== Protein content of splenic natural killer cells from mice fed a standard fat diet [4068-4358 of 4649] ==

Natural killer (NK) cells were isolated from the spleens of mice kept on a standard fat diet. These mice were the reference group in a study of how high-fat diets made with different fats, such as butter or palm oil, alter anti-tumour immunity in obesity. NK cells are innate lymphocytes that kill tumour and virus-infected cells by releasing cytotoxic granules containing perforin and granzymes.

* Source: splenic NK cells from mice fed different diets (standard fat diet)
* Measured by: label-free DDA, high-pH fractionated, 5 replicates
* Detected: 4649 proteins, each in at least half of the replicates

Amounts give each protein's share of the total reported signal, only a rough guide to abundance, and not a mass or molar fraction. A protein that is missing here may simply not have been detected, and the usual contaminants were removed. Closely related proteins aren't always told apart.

gene	description	share (ppm)
Cep120	Centrosomal protein of 120 kDa	1.7
Fech	Ferrochelatase, mitochondrial	1.7
Ddx20	Probable ATP-dependent RNA helicase DDX20	1.7
Washc3	WASH complex subunit 3	1.7
Tyk2	Non-receptor tyrosine-protein kinase TYK2	1.7
Uck2	Uridine-cytidine kinase 2	1.7
Csnk1g3/Csnk1g2/Csnk1g1	Casein kinase I isoform gamma-3	1.7
Wdr45b	WD repeat domain phosphoinositide-interacting protein 3	1.7
Uap1	UDP-N-acetylhexosamine pyrophosphorylase	1.7
Scrn2	Secernin-2	1.7
Vamp4	Vesicle-associated membrane protein 4	1.7
Tmem9b	Transmembrane protein 9B	1.7
Aptx	Aprataxin	1.7
Dph6	Diphthine--ammonia ligase	1.7
Dhx34	Probable ATP-dependent RNA helicase DHX34	1.7
Cd72	B-cell differentiation antigen CD72	1.7
Ano10	Anoctamin-10	1.6
P4ha1	Prolyl 4-hydroxylase subunit alpha-1	1.6
Slmap	Sarcolemmal membrane-associated protein	1.6
Zmym2	Zinc finger MYM-type protein 2	1.6
Ndufb9	NADH dehydrogenase [ubiquinone] 1 beta subcomplex subunit 9	1.6
Ndufa7	NADH dehydrogenase [ubiquinone] 1 alpha subcomplex subunit 7	1.6
Usp34	Ubiquitin carboxyl-terminal hydrolase 34	1.6
Dvl2	Segment polarity protein dishevelled homolog DVL-2	1.6
Irf2	Interferon regulatory factor 2	1.6
Trappc10	Trafficking protein particle complex subunit 10	1.6
Khnyn	Protein KHNYN	1.6
Smg6	Telomerase-binding protein EST1A	1.6
Oxa1l	Mitochondrial inner membrane protein OXA1L	1.6
Ino80c	INO80 complex subunit C	1.6
Gigyf1	GRB10-interacting GYF protein 1	1.6
Pan2	PAN2-PAN3 deadenylation complex catalytic subunit Pan2	1.6
Zdhhc13	Palmitoyltransferase ZDHHC13	1.6
Sharpin	Sharpin	1.6
Rabgef1	Rab5 GDP/GTP exchange factor	1.6
Wasl	Actin nucleation-promoting factor WASL	1.6
Tab2	TGF-beta-activated kinase 1 and MAP3K7-binding protein 2	1.6
Atp6v0a2	V-type proton ATPase 116 kDa subunit a 2	1.6
Rdh12	Retinol dehydrogenase 12	1.6
Tdp2	Tyrosyl-DNA phosphodiesterase 2	1.6
Ncapd3	Condensin-2 complex subunit D3	1.6
Dtd2	D-aminoacyl-tRNA deacylase 2	1.6
Inpp4a	Inositol polyphosphate-4-phosphatase type I A	1.6
Chid1	Chitinase domain-containing protein 1	1.6
Clk3	Dual specificity protein kinase CLK3	1.6
Khdc4	KH homology domain-containing protein 4	1.6
Lancl1	Glutathione S-transferase LANCL1	1.6
Tmem245	Transmembrane protein 245	1.6
Tdrd3	Tudor domain-containing protein 3	1.6
Pde4dip	Myomegalin	1.6
Tango2	Transport and Golgi organization 2 homolog	1.6
Cyba	Cytochrome b-245 light chain	1.6
Appl2	DCC-interacting protein 13-beta	1.6
Becn1	Beclin-1	1.6
Abitram	Protein Abitram	1.6
Cetn3	Centrin-3	1.6
Vps50	Syndetin	1.6
Spice1	Spindle and centriole-associated protein 1	1.6
Ell	RNA polymerase II elongation factor ELL	1.5
Trim34a	E3 ubiquitin-protein ligase TRIM34A	1.5
Q922M7	Ashwin	1.5
Tti1	TELO2-interacting protein 1 homolog	1.5
Dcaf5	DDB1- and CUL4-associated factor 5	1.5
Zhx2	Zinc fingers and homeoboxes protein 2	1.5
Prkd3	Serine/threonine-protein kinase D3	1.5
Nmral1	NmrA-like family domain-containing protein 1	1.5
Lsm1	U6 snRNA-associated Sm-like protein LSm1	1.5
St3gal6	Type 2 lactosamine alpha-2,3-sialyltransferase	1.5
Tgm2	Protein-glutamine gamma-glutamyltransferase 2	1.5
Gpr132	Probable G-protein coupled receptor 132	1.5
Atp8b2	Phospholipid-transporting ATPase ID	1.5
Acot11	Acyl-coenzyme A thioesterase 11	1.5
Smg8	Nonsense-mediated mRNA decay factor SMG8	1.5
Fto	Alpha-ketoglutarate-dependent dioxygenase FTO	1.5
Xpo6	Exportin-6	1.5
Dnaaf10	Dynein axonemal assembly factor 10	1.5
Nfat5	Nuclear factor of activated T-cells 5	1.5
Vps37b	Vacuolar protein sorting-associated protein 37B	1.5
Stap1	Signal-transducing adaptor protein 1	1.5
Dmxl1	DmX-like protein 1	1.5
Phykpl	5-phosphohydroxy-L-lysine phospho-lyase	1.5
Timm22	Mitochondrial import inner membrane translocase subunit Tim22	1.5
Sult2b1	Sulfotransferase 2B1	1.5
Sgpp1	Sphingosine-1-phosphate phosphatase 1	1.5
Trappc5	Trafficking protein particle complex subunit 5	1.5
Phc2	Polyhomeotic-like protein 2	1.5
Stx12	Syntaxin-12	1.5
Imp3	U3 small nucleolar ribonucleoprotein protein IMP3	1.5
Kgd4	Alpha-ketoglutarate dehydrogenase component 4	1.5
Esco1	N-acetyltransferase ESCO1	1.5
Rnf13	E3 ubiquitin-protein ligase RNF13	1.5
Stx6	Syntaxin-6	1.5
Znhit6	Box C/D snoRNA protein 1	1.5
Taf3	Transcription initiation factor TFIID subunit 3	1.5
Txlng	Gamma-taxilin	1.5
Dis3l	DIS3-like exonuclease 1	1.5
Ankrd27	Ankyrin repeat domain-containing protein 27	1.4
Phactr4	Phosphatase and actin regulator 4	1.4
Mapk7	Mitogen-activated protein kinase 7	1.4
Dck	Deoxycytidine kinase	1.4
Ncoa1	Nuclear receptor coactivator 1	1.4
Notch1	Neurogenic locus notch homolog protein 1	1.4
Traf6	TNF receptor-associated factor 6	1.4
Snx15	Sorting nexin-15	1.4
Aga	N(4)-(beta-N-acetylglucosaminyl)-L-asparaginase	1.4
Mfsd6	Major facilitator superfamily domain-containing protein 6	1.4
Mettl13	eEF1A lysine and N-terminal methyltransferase	1.4
Lage3	EKC/KEOPS complex subunit Lage3	1.4
Epc1	Enhancer of polycomb homolog 1	1.4
Mtrfr	Mitochondrial translation release factor in rescue	1.4
Dicer1	Endoribonuclease Dicer	1.4
Atp6ap1	V-type proton ATPase subunit S1	1.4
Ndufa13	NADH dehydrogenase [ubiquinone] 1 alpha subcomplex subunit 13	1.4
Ttpal	Alpha-tocopherol transfer protein-like	1.4
Mif	Macrophage migration inhibitory factor	1.4
Srf	Serum response factor	1.4
Hdac8	Histone deacetylase 8	1.4
Sfxn2	Sideroflexin-2	1.4
Dennd2d	DENN domain-containing protein 2D	1.4
Arl14ep	ARL14 effector protein	1.4
Slc38a10	Solute carrier family 38 member 10	1.4
Mrpl24	Large ribosomal subunit protein uL24m	1.4
Klrg1	Killer cell lectin-like receptor subfamily G member 1	1.4
Mitd1	MIT domain-containing protein 1	1.4
Gon4l	GON-4-like protein	1.4
Ino80b	INO80 complex subunit B	1.4
Trafd1	TRAF-type zinc finger domain-containing protein 1	1.4
Uhrf1	E3 ubiquitin-protein ligase UHRF1	1.4
Map2k7	Dual specificity mitogen-activated protein kinase kinase 7	1.4
Mpp7	MAGUK p55 subfamily member 7	1.4
Ddx28	Probable ATP-dependent RNA helicase DDX28	1.4
Ndufaf7	Protein arginine methyltransferase NDUFAF7, mitochondrial	1.4
Tle4/Tle2	Transducin-like enhancer protein 4	1.4
Birc2	Baculoviral IAP repeat-containing protein 2	1.4
Sh3glb2	Endophilin-B2	1.4
Mrpl47	Large ribosomal subunit protein uL29m	1.4
Rybp	RING1 and YY1-binding protein	1.4
Shpk	Sedoheptulokinase	1.4
Prrc2b	Protein PRRC2B	1.4
Caap1	Caspase activity and apoptosis inhibitor 1	1.4
Gstz1	Maleylacetoacetate isomerase	1.4
Wdr74	WD repeat-containing protein 74	1.4
Ccm2	Cerebral cavernous malformations protein 2 homolog	1.4
Ripk2	Receptor-interacting serine/threonine-protein kinase 2	1.4
Gcnt1	Beta-1,3-galactosyl-O-glycosyl-glycoprotein beta-1,6-N-acetylglucosaminyltransferase	1.4
Dnaaf5	Dynein axonemal assembly factor 5	1.4
Wdr47	WD repeat-containing protein 47	1.3
Scarb2	Lysosome membrane protein 2	1.3
Bpnt2	Golgi-resident adenosine 3',5'-bisphosphate 3'-phosphatase	1.3
Znf574	Zinc finger protein 574	1.3
Ankzf1	tRNA endonuclease ANKZF1	1.3
Scaf1	Splicing factor, arginine/serine-rich 19	1.3
Capn7	Calpain-7	1.3
Cnrip1	CB1 cannabinoid receptor-interacting protein 1	1.3
Aaas	Aladin	1.3
Rad17	Cell cycle checkpoint protein RAD17	1.3
Fbxo7	F-box only protein 7	1.3
Orc4	Origin recognition complex subunit 4	1.3
Ercc6l	DNA excision repair protein ERCC-6-like	1.3
Ccnc	Cyclin-C	1.3
Zbtb1	Zinc finger and BTB domain-containing protein 1	1.3
Srr	Serine racemase	1.3
Gtf2h3	General transcription factor IIH subunit 3	1.3
Tgfbrap1	Transforming growth factor-beta receptor-associated protein 1	1.3
Pum1	Pumilio homolog 1	1.3
Trim26	Tripartite motif-containing protein 26	1.3
Eri3	ERI1 exoribonuclease 3	1.3
Heatr3	HEAT repeat-containing protein 3	1.3
Zeb1	Zinc finger E-box-binding homeobox 1	1.3
Zswim8	Zinc finger SWIM domain-containing protein 8	1.3
Lag3	Lymphocyte activation gene 3 protein	1.3
Spart	Spartin	1.3
Sco1	Protein SCO1 homolog, mitochondrial	1.3
Gys1	Glycogen [starch] synthase, muscle	1.3
Ncaph	Condensin complex subunit 2	1.3
Rbsn	Rabenosyn-5	1.3
Eef2k	Eukaryotic elongation factor 2 kinase	1.3
Dpy19l3	Protein C-mannosyl-transferase DPY19L3	1.3
Prdm1	PR domain zinc finger protein 1	1.3
Utp25	U3 small nucleolar RNA-associated protein 25 homolog	1.3
Mrpl41	Large ribosomal subunit protein mL41	1.3
Carnmt1	Carnosine N-methyltransferase	1.3
Kiaa0319l	Dyslexia-associated protein KIAA0319-like protein	1.3
Thap12	52 kDa repressor of the inhibitor of the protein kinase	1.3
Q8VE95	UPF0598 protein C8orf82 homolog	1.3
Cnot11	CCR4-NOT transcription complex subunit 11	1.3
Jak3	Tyrosine-protein kinase JAK3	1.3
Trio	Triple functional domain protein	1.2
Ugdh	UDP-glucose 6-dehydrogenase	1.2
Gpaa1	GPI-anchor transamidase component GPAA1	1.2
Ncoa7	Nuclear receptor coactivator 7	1.2
Mtfr1l	Mitochondrial fission regulator 1-like	1.2
Dhx58	ATP-dependent RNA helicase DHX58	1.2
Etv6	Transcription factor ETV6	1.2
Ilrun	Protein ILRUN	1.2
Abhd2	Monoacylglycerol lipase ABHD2	1.2
Tcf20	Transcription factor 20	1.2
Commd7	COMM domain-containing protein 7	1.2
Agfg2	Arf-GAP domain and FG repeat-containing protein 2	1.2
Nsd2	Histone-lysine N-methyltransferase NSD2	1.2
Zyg11b	Protein zyg-11 homolog B	1.2
Dennd5a	DENN domain-containing protein 5A	1.2
Otud7b	OTU domain-containing protein 7B	1.2
Mrpl49	Large ribosomal subunit protein mL49	1.2
Ap1s3	AP-1 complex subunit sigma-3	1.2
Micall1	MICAL-like protein 1	1.2
Vps8	Vacuolar protein sorting-associated protein 8 homolog	1.2
Mrps15	Small ribosomal subunit protein uS15m	1.2
Hat1	Histone acetyltransferase type B catalytic subunit	1.2
Smyd3	Histone-lysine N-methyltransferase SMYD3	1.2
Trmu	Mitochondrial tRNA-specific 2-thiouridylase 1	1.2
Galnt3	Polypeptide N-acetylgalactosaminyltransferase 3	1.2
Pdcd2	Programmed cell death protein 2	1.2
Crtc3	CREB-regulated transcription coactivator 3	1.2
Cyhr1	Cysteine and histidine-rich protein 1	1.2
Pik3ca	Phosphatidylinositol 4,5-bisphosphate 3-kinase catalytic subunit alpha isoform	1.2
Dnajb12	DnaJ homolog subfamily B member 12	1.2
Pyroxd1	Pyridine nucleotide-disulfide oxidoreductase domain-containing protein 1	1.2
Nsun5	28S rRNA (cytosine-C(5))-methyltransferase	1.2
Nol12	Nucleolar protein 12	1.2
Ccnd3	G1/S-specific cyclin-D3	1.2
Zfp62	Zinc finger protein 62	1.2
Frmd8	FERM domain-containing protein 8	1.2
Pim1	Serine/threonine-protein kinase pim-1	1.2
Ergic2	Endoplasmic reticulum-Golgi intermediate compartment protein 2	1.2
Ubxn2b	UBX domain-containing protein 2B	1.1
Mbp	Myelin basic protein	1.1
Ndufaf2	NADH dehydrogenase [ubiquinone] 1 alpha subcomplex assembly factor 2	1.1
Ntpcr	Cancer-related nucleoside-triphosphatase homolog	1.1
Kdm1b	Lysine-specific histone demethylase 1B	1.1
Klhl6	Kelch-like protein 6	1.1
Fibp	Acidic fibroblast growth factor intracellular-binding protein	1.1
Pde6d	Retinal rod rhodopsin-sensitive cGMP 3',5'-cyclic phosphodiesterase subunit delta	1.1
Stx8	Syntaxin-8	1.1
Haus3	HAUS augmin-like complex subunit 3	1.1
Galnt6	Polypeptide N-acetylgalactosaminyltransferase 6	1.1
Cnot2	CCR4-NOT transcription complex subunit 2	1.1
Atp8a1	Phospholipid-transporting ATPase IA	1.1
Fra10ac1	Protein FRA10AC1 homolog	1.1
Neu1	Sialidase-1	1.1
Slc4a7	Sodium bicarbonate cotransporter 3	1.1
Nfkbia	NF-kappa-B inhibitor alpha	1.1
Mrpl45	Large ribosomal subunit protein mL45	1.1
Rimoc1	RAB7A-interacting MON1-CCZ1 complex subunit 1	1.1
Cnnm4	Metal transporter CNNM4	1.1
Nt5e	5'-nucleotidase	1.1
Tfpt	TCF3 fusion partner homolog	1.1
Zscan26	Zinc finger and SCAN domain-containing protein 26	1.1
Fbxo30	F-box only protein 30	1.1
Antxr2	Anthrax toxin receptor 2	1.1
Mlx	Max-like protein X	1.1
Dph5	Diphthine methyl ester synthase	1.1
Xpa	DNA repair protein complementing XP-A cells homolog	1.1
Eogt	EGF domain-specific O-linked N-acetylglucosamine transferase	1.1
Fyttd1	UAP56-interacting factor	1.1
Lin7c/Lin7a	Protein lin-7 homolog C	1.1
Usp16	Ubiquitin carboxyl-terminal hydrolase 16	1.1
Atg12	Ubiquitin-like protein ATG12	1.1
Plod2	Procollagen-lysine,2-oxoglutarate 5-dioxygenase 2	1.1
Mrpl33	Large ribosomal subunit protein bL33m	1.1
Arid3a	AT-rich interactive domain-containing protein 3A	1.1
Ankrd28	Serine/threonine-protein phosphatase 6 regulatory ankyrin repeat subunit A	1.1
Pptc7	Protein phosphatase PTC7 homolog	1.1
Pofut2	GDP-fucose protein O-fucosyltransferase 2	1.1
Asb2	Ankyrin repeat and SOCS box protein 2	1.1
Slc9a7	Sodium/hydrogen exchanger 7	1.1
Mrps34	Small ribosomal subunit protein mS34	1.1
Cdan1	Codanin-1	1.1
Arl4c	ADP-ribosylation factor-like protein 4C	1.1
Itk	Tyrosine-protein kinase ITK/TSK	1.1
B4galt7	Beta-1,4-galactosyltransferase 7	1.1
Maff	Transcription factor MafF	1
Senp6	Sentrin-specific protease 6	1
Med15	Mediator of RNA polymerase II transcription subunit 15	1
Sco2	Protein SCO2 homolog, mitochondrial	1
Aagab	Alpha- and gamma-adaptin-binding protein p34	1
Dlg1	Disks large homolog 1	1
Ubn1	Ubinuclein-1	1
Haus5	HAUS augmin-like complex subunit 5	1
Map4k4	Mitogen-activated protein kinase kinase kinase kinase 4	1
Rlim	E3 ubiquitin-protein ligase RLIM	1
Dnmbp	Dynamin-binding protein	1
Mdm1	Nuclear protein MDM1	1
Kyat1	Kynurenine--oxoglutarate transaminase 1	1
Atxn1l	Ataxin-1-like	1
Rint1	RAD50-interacting protein 1	1
Mmtag2	Multiple myeloma tumor-associated protein 2 homolog	1
Hcfc2	Host cell factor 2	1
Orc2	Origin recognition complex subunit 2	1
Supt20h	Transcription factor SPT20 homolog	1
Acad8	Isobutyryl-CoA dehydrogenase, mitochondrial	1